**Pafah1b3, Platelet-activating factor acetylhydrolase IB subunit gamma-like protein, Cricetulus griseus**

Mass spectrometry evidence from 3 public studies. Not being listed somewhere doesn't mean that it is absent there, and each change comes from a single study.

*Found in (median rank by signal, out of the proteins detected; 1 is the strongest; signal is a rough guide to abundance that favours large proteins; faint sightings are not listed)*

CHO cells — no. 130 of 1100 (1 study)
CHO-K1 cells — no. 300 of 820 (2 studies, 290 to 310)

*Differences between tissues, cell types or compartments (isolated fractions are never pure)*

small extracellular vesicles vs microvesicles, late death phase, in Cricetulus griseus CHO-K1 cells: quantified only in MV late death (n=2)
small extracellular vesicles vs soluble host cell protein, late death phase, in Cricetulus griseus CHO-K1 cells: quantified only in HCP late death (n=2)